# Mycobacterium tuberculosis Fumarate hydratase class II (fumC) [P9WN93]

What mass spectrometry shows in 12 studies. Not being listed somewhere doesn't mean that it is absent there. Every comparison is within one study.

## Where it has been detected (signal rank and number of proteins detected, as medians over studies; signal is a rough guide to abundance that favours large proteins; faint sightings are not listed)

- cultured cells	#120 of 2000 (11 studies, middle half 100 to 180)

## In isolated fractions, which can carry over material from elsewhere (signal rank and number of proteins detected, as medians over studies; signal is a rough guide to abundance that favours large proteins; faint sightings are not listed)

- cultured cells, culture medium	#97 of 760 (2 studies, 95 to 99)

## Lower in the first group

- acid stress pH 4.5 vs pH 6.5 [culture filtrate of Mycobacterium tuberculosis clinical isolate S169 cultures]: 6.8x (n=3)